== Probable AMP-binding enzyme (PA1997), Pseudomonas aeruginosa ==

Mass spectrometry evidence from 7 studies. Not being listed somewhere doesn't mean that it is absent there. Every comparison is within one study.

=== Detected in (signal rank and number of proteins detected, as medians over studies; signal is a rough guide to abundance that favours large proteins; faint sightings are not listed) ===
• cultured cells	rank 1400 of 3800 (5 studies, 1100 to 2100)
• cultured cells (Pseudomonas aeruginosa with Pseudomonas phage WCHPA-P1)	rank 1600 of 3400 (1 study)
• cultured cells (Pseudomonas aeruginosa with Pseudomonas phage phiKZ)	rank 1700 of 2700 (1 study)